## XP_001926332.2 short/branched chain specific acyl-CoA dehydrogenase, mitochondrial in Sus scrofa

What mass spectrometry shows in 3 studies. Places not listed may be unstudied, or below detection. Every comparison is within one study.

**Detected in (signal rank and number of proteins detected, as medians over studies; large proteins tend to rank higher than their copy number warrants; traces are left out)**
- heart [#190 of 1300 (2 studies, 180 to 210)]
- skeletal muscle (thigh) [#240 of 1700 (1 study)]
- skeletal muscle (upper arm) [#290 of 1600 (1 study)]
- skeletal muscle [#360 of 1800 (2 studies, 280 to 440)]
- biceps femoris muscle [#380 of 910 (1 study)]
- triceps brachii muscle [#430 of 950 (1 study)]
- muscle satellite cells [#1400 of 2700 (1 study)]

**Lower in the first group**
- skeletal muscle of domestic pigs | DMD exon 52 deletion vs wild type, younger than 1 week | 3.2-fold (n=4)